**Metabolites identified by spectral matching in pooled tissues of paper mulberry (Broussonetia papyrifera)**

Paper mulberry (Broussonetia papyrifera) is a fast-growing tree of the fig and mulberry family, grown for bark fibre used in papermaking, for livestock forage and for traditional medicine. Tandem mass spectra from several of its tissues were combined into one reference library after redundant spectra were removed. Compounds were named by matching their fragment spectra against library spectra.

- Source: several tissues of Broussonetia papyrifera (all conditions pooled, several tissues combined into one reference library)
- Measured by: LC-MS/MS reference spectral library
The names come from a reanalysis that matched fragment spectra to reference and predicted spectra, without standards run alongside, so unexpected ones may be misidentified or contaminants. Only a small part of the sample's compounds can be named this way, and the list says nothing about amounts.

- 3-O-Feruloylquinic acid
- 4-Oxododecanedioic acid
- 4-p-Coumaroylquinic acid
- 5'-Methylthioadenosine
- Adenine
- Caffeoylquinic acid
- Choline
- Citric acid
- Dehydroascorbic acid
- Guanosine
- Hypaphorine
- Jasmonic acid
- Loliolide
- Malic acid
- N-Acetylphenylalanine
- N-Acetyltryptophan
- N6-Succinyladenosine
- Nicotinamide riboside
- Pantothenic acid
- Phenylalanine
- Proline
- Quinic acid
- Riboflavin
- Thr-Phe
- Vicenin 2

Several of the compounds belong to the chlorogenic acid family: caffeoyl-, feruloyl- and p-coumaroylquinic acids, along with their precursor quinic acid, which are products of the phenylpropanoid pathway common in woody plants. Alongside them are the flavone C-glycoside vicenin 2, the defence hormone jasmonic acid and the carotenoid-derived lactone loliolide. Because tissues were pooled, none of these compounds can be assigned to a particular organ.